## TFT4 (14-3-3 protein 4), Solanum lycopersicum

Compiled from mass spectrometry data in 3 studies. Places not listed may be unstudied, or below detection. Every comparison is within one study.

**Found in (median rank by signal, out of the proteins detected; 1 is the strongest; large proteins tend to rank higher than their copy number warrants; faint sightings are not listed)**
  leaf [no. 1100 of 2100 (1 study)]
  stamen [no. 1200 of 2100 (1 study)]

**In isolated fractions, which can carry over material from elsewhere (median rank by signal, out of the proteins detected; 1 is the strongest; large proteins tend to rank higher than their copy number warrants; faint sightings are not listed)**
  phloem exudate [no. 140 of 1900 (1 study)]